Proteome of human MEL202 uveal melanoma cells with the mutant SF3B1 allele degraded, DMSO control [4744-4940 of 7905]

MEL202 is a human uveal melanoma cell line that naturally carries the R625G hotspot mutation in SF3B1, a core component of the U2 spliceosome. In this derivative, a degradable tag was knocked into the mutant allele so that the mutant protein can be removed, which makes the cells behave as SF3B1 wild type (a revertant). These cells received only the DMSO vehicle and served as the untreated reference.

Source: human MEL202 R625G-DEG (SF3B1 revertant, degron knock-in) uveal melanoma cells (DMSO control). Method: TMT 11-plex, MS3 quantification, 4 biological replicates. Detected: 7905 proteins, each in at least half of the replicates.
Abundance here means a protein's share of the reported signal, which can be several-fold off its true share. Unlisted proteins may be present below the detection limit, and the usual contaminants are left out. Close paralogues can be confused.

BRI3-binding protein (BRI3BP) [Q8WY22]	36 ppm
Very long chain fatty acid elongase 1 (ELOVL1) [Q9BW60]	36 ppm
NADH dehydrogenase [ubiquinone] 1 alpha subcomplex subunit 11 (NDUFA11) [Q86Y39]	36 ppm
Septin-6 (SEPTIN6) [Q14141]	36 ppm
Secernin-3 (SCRN3) [Q0VDG4]	36 ppm
Protein FAM177A1 (FAM177A1) [Q8N128]	36 ppm
Caskin-2 (CASKIN2) [Q8WXE0]	36 ppm
WD repeat-containing protein 55 (WDR55) [Q9H6Y2]	36 ppm
Maternal embryonic leucine zipper kinase (MELK) [Q14680]	36 ppm
Ras-related protein Rap-1A (RAP1A) [P62834]	36 ppm
Solute carrier family 12 member 7 (SLC12A7) [Q9Y666]	36 ppm
Ras-related protein M-Ras (MRAS) [O14807]	36 ppm
HCLS1-associated protein X-1 (HAX1) [O00165]	36 ppm
Oxysterol-binding protein-related protein 6 (OSBPL6) [Q9BZF3]	36 ppm
Peptide-N(4)-(N-acetyl-beta-glucosaminyl)asparagine amidase (NGLY1) [Q96IV0]	36 ppm
EKC/KEOPS complex subunit TPRKB (TPRKB) [Q9Y3C4]	36 ppm
DENN domain-containing protein 10 (DENND10) [Q8TCE6]	36 ppm
Protein lin-54 homolog (LIN54) [Q6MZP7]	36 ppm
Zinc finger protein 644 (ZNF644) [Q9H582]	36 ppm
Ras-related protein Rab-34 (RAB34) [Q9BZG1]	36 ppm
Esterase OVCA2 (OVCA2) [Q8WZ82]	36 ppm
Centrosomal protein of 135 kDa (CEP135) [Q66GS9]	36 ppm
Medium-chain acyl-CoA ligase ACSF2, mitochondrial (ACSF2) [Q96CM8]	36 ppm
WD repeat domain phosphoinositide-interacting protein 2 (WIPI2) [Q9Y4P8]	36 ppm
Protein TANC2 (TANC2) [Q9HCD6]	36 ppm
ETS domain-containing transcription factor ERF (ERF) [P50548]	36 ppm
Katanin p80 WD40 repeat-containing subunit B1 (KATNB1) [Q9BVA0]	36 ppm
Protein PAXX (PAXX) [Q9BUH6]	36 ppm
RANBP2-like and GRIP domain-containing protein 8 (RGPD8) [O14715]	36 ppm
Monocarboxylate transporter 7 (SLC16A6) [O15403]	36 ppm
Zinc finger protein 330 (ZNF330) [Q9Y3S2]	35 ppm
Derlin-1 (DERL1) [Q9BUN8]	35 ppm
ER membrane protein complex subunit 4 (EMC4) [Q5J8M3]	35 ppm
D-glucuronyl C5-epimerase (GLCE) [O94923]	35 ppm
Protein tyrosine phosphatase type IVA 1 (PTP4A1) [Q93096]	35 ppm
mRNA (2'-O-methyladenosine-N(6)-)-methyltransferase (PCIF1) [Q9H4Z3]	35 ppm
Mitochondrial ubiquitin ligase activator of NFKB 1 (MUL1) [Q969V5]	35 ppm
R3H domain-containing protein 1 (R3HDM1) [Q15032]	35 ppm
12S rRNA N(4)-cytidine methyltransferase METTL15 (METTL15) [A6NJ78]	35 ppm
Mediator of RNA polymerase II transcription subunit 27 (MED27) [Q6P2C8]	35 ppm
Complex I assembly factor TMEM126B, mitochondrial (TMEM126B) [Q8IUX1]	35 ppm
Vacuolar protein sorting-associated protein 37C (VPS37C) [A5D8V6]	35 ppm
MICOS complex subunit MIC13 (MICOS13) [Q5XKP0]	35 ppm
Isoamyl acetate-hydrolyzing esterase 1 homolog (IAH1) [Q2TAA2]	35 ppm
Plasminogen receptor (KT) (PLGRKT) [Q9HBL7]	35 ppm
Equilibrative nucleoside transporter 1 (SLC29A1) [Q99808]	35 ppm
Phospholipid phosphatase 2 (PLPP2) [O43688]	35 ppm
TIMELESS-interacting protein (TIPIN) [Q9BVW5]	35 ppm
REST corepressor 3 (RCOR3) [Q9P2K3]	35 ppm
RAD51-associated protein 1 (RAD51AP1) [Q96B01]	35 ppm
Ectopic P granules protein 5 homolog (EPG5) [Q9HCE0]	35 ppm
A-kinase anchor protein 17A (AKAP17A) [Q02040]	35 ppm
FK506-binding protein-like (FKBPL) [Q9UIM3]	35 ppm
D-dopachrome decarboxylase (DDT) [P30046]	35 ppm
Autophagy protein 5 (ATG5) [Q9H1Y0]	35 ppm
Secretory carrier-associated membrane protein 1 (SCAMP1) [O15126]	35 ppm
Phospholipid transfer protein (PLTP) [P55058]	35 ppm
Syntaxin-10 (STX10) [O60499]	35 ppm
Cullin-7 (CUL7) [Q14999]	35 ppm
Brain acid soluble protein 1 (BASP1) [P80723]	35 ppm
Breast cancer anti-estrogen resistance protein 1 (BCAR1) [P56945]	35 ppm
Serine/threonine-protein kinase 26 (STK26) [Q9P289]	35 ppm
Protein prenyltransferase alpha subunit repeat-containing protein 1 (PTAR1) [Q7Z6K3]	35 ppm
Dyslexia-associated protein KIAA0319-like protein (KIAA0319L) [Q8IZA0]	35 ppm
NFU1 iron-sulfur cluster scaffold homolog, mitochondrial (NFU1) [Q9UMS0]	35 ppm
Secretory carrier-associated membrane protein 4 (SCAMP4) [Q969E2]	35 ppm
Cytohesin-2 (CYTH2) [Q99418]	35 ppm
Gamma-tubulin complex component 6 (TUBGCP6) [Q96RT7]	35 ppm
Haloacid dehalogenase-like hydrolase domain-containing protein 3 (HDHD3) [Q9BSH5]	35 ppm
Cytosolic Fe-S cluster assembly factor NUBP1 (NUBP1) [P53384]	35 ppm
Volume-regulated anion channel subunit LRRC8D (LRRC8D) [Q7L1W4]	35 ppm
Retrotransposon Gag-like protein 8A (RTL8A) [Q9BWD3]	35 ppm
GDNF-inducible zinc finger protein 1 (GZF1) [Q9H116]	35 ppm
RCC1 domain-containing protein 1 (RCCD1) [A6NED2]	35 ppm
Syntaxin-2 (STX2) [P32856]	35 ppm
Exosome complex component MTR3 (EXOSC6) [Q5RKV6]	35 ppm
Small nuclear ribonucleoprotein G (SNRPG) [P62308]	35 ppm
Rho GTPase-activating protein 42 (ARHGAP42) [A6NI28]	35 ppm
Ras-related protein Rab-31 (RAB31) [Q13636]	35 ppm
Ras-related protein Rab-5B (RAB5B) [P61020]	35 ppm
Gigaxonin (GAN) [Q9H2C0]	35 ppm
Coiled-coil domain-containing protein 102A (CCDC102A) [Q96A19]	35 ppm
U7 snRNA-associated Sm-like protein LSm11 (LSM11) [P83369]	35 ppm
CCR4-NOT transcription complex subunit 7 (CNOT7) [Q9UIV1]	34 ppm
Tripeptidyl-peptidase 1 (TPP1) [O14773]	34 ppm
Serine/threonine-protein phosphatase 6 regulatory ankyrin repeat subunit C (ANKRD52) [Q8NB46]	34 ppm
Intermembrane lipid transfer protein VPS13B (VPS13B) [Q7Z7G8]	34 ppm
Mediator of RNA polymerase II transcription subunit 11 (MED11) [Q9P086]	34 ppm
Gamma-tubulin complex component 4 (TUBGCP4) [Q9UGJ1]	34 ppm
Ran-binding protein 10 (RANBP10) [Q6VN20]	34 ppm
Spermatogenesis-associated protein 20 (SPATA20) [Q8TB22]	34 ppm
FLYWCH family member 2 (FLYWCH2) [Q96CP2]	34 ppm
Peroxisomal leader peptide-processing protease (TYSND1) [Q2T9J0]	34 ppm
PITH domain-containing protein 1 (PITHD1) [Q9GZP4]	34 ppm
Non-structural maintenance of chromosomes element 1 homolog (NSMCE1) [Q8WV22]	34 ppm
Serine--tRNA ligase, mitochondrial (SARS2) [Q9NP81]	34 ppm
CWF19-like protein 2 (CWF19L2) [Q2TBE0]	34 ppm
E3 SUMO-protein ligase ZBED1 (ZBED1) [O96006]	34 ppm
E3 ubiquitin-protein ligase TRIM65 (TRIM65) [Q6PJ69]	34 ppm
Phospholipid-transporting ATPase IA (ATP8A1) [Q9Y2Q0]	34 ppm
Growth factor receptor-bound protein 10 (GRB10) [Q13322]	34 ppm
Serine/threonine-protein phosphatase 2B catalytic subunit beta isoform (PPP3CB) [P16298]	34 ppm
CCHC-type zinc finger nucleic acid binding protein (CNBP) [P62633]	34 ppm
Inhibitor of growth protein 3 (ING3) [Q9NXR8]	34 ppm
BLOC-1-related complex subunit 5 (BORCS5) [Q969J3]	34 ppm
Matrix-remodeling-associated protein 7 (MXRA7) [P84157]	34 ppm
Polypyrimidine tract-binding protein 3 (PTBP3) [O95758]	34 ppm
Contactin-1 (CNTN1) [Q12860]	34 ppm
Zinc finger protein 800 (ZNF800) [Q2TB10]	34 ppm
Protein Hikeshi (HIKESHI) [Q53FT3]	34 ppm
Nischarin (NISCH) [Q9Y2I1]	34 ppm
Cyclin-dependent kinase 17 (CDK17) [Q00537]	34 ppm
Butyrophilin subfamily 2 member A1 (BTN2A1) [Q7KYR7]	34 ppm
Peptidyl-tRNA hydrolase (PTRH1) [Q86Y79]	34 ppm
PR domain zinc finger protein 2 (PRDM2) [Q13029]	34 ppm
Transmembrane protein 209 (TMEM209) [Q96SK2]	34 ppm
DNA-binding protein SATB2 (SATB2) [Q9UPW6]	34 ppm
Mitogen-activated protein kinase kinase kinase 3 (MAP3K3) [Q99759]	34 ppm
N-alpha-acetyltransferase 40 (NAA40) [Q86UY6]	34 ppm
Cerebral cavernous malformations 2 protein (CCM2) [Q9BSQ5]	34 ppm
Segment polarity protein dishevelled homolog DVL-3 (DVL3) [Q92997]	34 ppm
Protein SCAI (SCAI) [Q8N9R8]	34 ppm
Charged multivesicular body protein 2b (CHMP2B) [Q9UQN3]	34 ppm
Polyamine-transporting ATPase 13A2 (ATP13A2) [Q9NQ11]	34 ppm
Ubiquitin-conjugating enzyme E2 G2 (UBE2G2) [P60604]	34 ppm
rRNA-processing protein FCF1 homolog (FCF1) [Q9Y324]	34 ppm
Mitochondrial import inner membrane translocase subunit Tim10 (TIMM10) [P62072]	34 ppm
Inositol hexakisphosphate kinase 1 (IP6K1) [Q92551]	34 ppm
Kinesin light chain 4 (KLC4) [Q9NSK0]	34 ppm
Microprocessor complex subunit DGCR8 (DGCR8) [Q8WYQ5]	34 ppm
Intraflagellar transport protein 74 homolog (IFT74) [Q96LB3]	34 ppm
Mitochondrial fission process protein 1 (MTFP1) [Q9UDX5]	34 ppm
Mitochondrial pyruvate carrier 2 (MPC2) [O95563]	34 ppm
Transcriptional repressor NF-X1 (NFX1) [Q12986]	34 ppm
Serine/threonine-protein kinase ULK1 (ULK1) [O75385]	34 ppm
Inhibitor of growth protein 1 (ING1) [Q9UK53]	34 ppm
tRNA (guanosine(18)-2'-O)-methyltransferase TARBP1 (TARBP1) [Q13395]	34 ppm
Activity-dependent neuroprotector homeobox protein 2 (ADNP2) [Q6IQ32]	34 ppm
Protein NDRG2 (NDRG2) [Q9UN36]	34 ppm
Pleckstrin homology domain-containing family O member 2 (PLEKHO2) [Q8TD55]	34 ppm
Collagen alpha-3(IX) chain (COL9A3) [Q14050]	34 ppm
Phosphatidate phosphatase LPIN3 (LPIN3) [Q9BQK8]	34 ppm
Insulin receptor substrate 1 (IRS1) [P35568]	34 ppm
CDGSH iron-sulfur domain-containing protein 3, mitochondrial (CISD3) [P0C7P0]	34 ppm
Coiled-coil domain-containing protein 186 (CCDC186) [Q7Z3E2]	34 ppm
Protein lin-7 homolog C (LIN7C) [Q9NUP9]	33 ppm
Acyl-coenzyme A diphosphatase NUDT19 (NUDT19) [A8MXV4]	33 ppm
Bridging integrator 3 (BIN3) [Q9NQY0]	33 ppm
Serine/threonine-protein kinase haspin (HASPIN) [Q8TF76]	33 ppm
Guanine nucleotide exchange protein SMCR8 (SMCR8) [Q8TEV9]	33 ppm
Retinitis pigmentosa 9 protein (RP9) [Q8TA86]	33 ppm
Mediator of RNA polymerase II transcription subunit 20 (MED20) [Q9H944]	33 ppm
Kinesin-like protein KIF13A (KIF13A) [Q9H1H9]	33 ppm
Methyl-CpG-binding domain protein 4 (MBD4) [O95243]	33 ppm
Calcium uptake protein 2, mitochondrial (MICU2) [Q8IYU8]	33 ppm
Membrane-associated tyrosine- and threonine-specific cdc2-inhibitory kinase (PKMYT1) [Q99640]	33 ppm
tRNA-dihydrouridine(20) synthase [NAD(P)+]-like (DUS2) [Q9NX74]	33 ppm
Centrosome-associated protein CEP250 (CEP250) [Q9BV73]	33 ppm
Protein LSM12 (LSM12) [Q3MHD2]	33 ppm
Taperin (TPRN) [Q4KMQ1]	33 ppm
Transcription termination factor 3, mitochondrial (MTERF3) [Q96E29]	33 ppm
N(4)-(beta-N-acetylglucosaminyl)-L-asparaginase (AGA) [P20933]	33 ppm
E3 ubiquitin-protein ligase makorin-2 (MKRN2) [Q9H000]	33 ppm
Myotubularin-related protein 13 (SBF2) [Q86WG5]	33 ppm
PAN2-PAN3 deadenylation complex subunit PAN3 (PAN3) [Q58A45]	33 ppm
Telomerase Cajal body protein 1 (WRAP53) [Q9BUR4]	33 ppm
Raftlin (RFTN1) [Q14699]	33 ppm
Elongator complex protein 6 (ELP6) [Q0PNE2]	33 ppm
Nucleolar protein 12 (V9GYY5)	33 ppm
Ubiquitin-protein ligase E3B (UBE3B) [Q7Z3V4]	33 ppm
Low density lipoprotein receptor adapter protein 1 (LDLRAP1) [Q5SW96]	33 ppm
Uncharacterized protein C1orf21 (C1orf21) [Q9H246]	33 ppm
2-oxoisovalerate dehydrogenase subunit beta, mitochondrial (BCKDHB) [P21953]	33 ppm
Endonuclease G, mitochondrial (ENDOG) [Q14249]	33 ppm
Chromosome transmission fidelity protein 18 homolog (CHTF18) [Q8WVB6]	33 ppm
tRNA (cytidine(32)/guanosine(34)-2'-O)-methyltransferase (FTSJ1) [Q9UET6]	33 ppm
snRNA-activating protein complex subunit 4 (SNAPC4) [Q5SXM2]	33 ppm
ATPase family AAA domain-containing protein 2B (ATAD2B) [Q9ULI0]	33 ppm
Etoposide-induced protein 2.4 homolog (EI24) [O14681]	33 ppm
Galectin-related protein (LGALSL) [Q3ZCW2]	33 ppm
Mediator of RNA polymerase II transcription subunit 22 (MED22) [Q15528]	33 ppm
Protein sel-1 homolog 1 (SEL1L) [Q9UBV2]	33 ppm
Mitochondrial intermembrane space import and assembly protein 40 (CHCHD4) [Q8N4Q1]	33 ppm
Conserved oligomeric Golgi complex subunit 8 (COG8) [Q96MW5]	33 ppm
Glycosaminoglycan xylosylkinase (FAM20B) [O75063]	33 ppm
Dehydrogenase/reductase SDR family member 7B (DHRS7B) [Q6IAN0]	33 ppm
Proteasome assembly chaperone 4 (PSMG4) [Q5JS54]	33 ppm
Little elongation complex subunit 2 (ICE2) [Q659A1]	33 ppm
Attractin (ATRN) [O75882]	33 ppm
HCG2039827, isoform CRA_e (INO80B-WBP1) [J3KQ70]	33 ppm
FAS-associated death domain protein (FADD) [Q13158]	33 ppm
MIF4G domain-containing protein (MIF4GD) [A9UHW6]	33 ppm
MSL complex subunit 3 (MSL3) [Q8N5Y2]	33 ppm
Pterin-4-alpha-carbinolamine dehydratase (PCBD1) [P61457]	33 ppm
Small ribosomal subunit protein uS14m (MRPS14) [O60783]	33 ppm
Cytohesin-1 (CYTH1) [Q15438]	32 ppm
RAF proto-oncogene serine/threonine-protein kinase (RAF1) [P04049]	32 ppm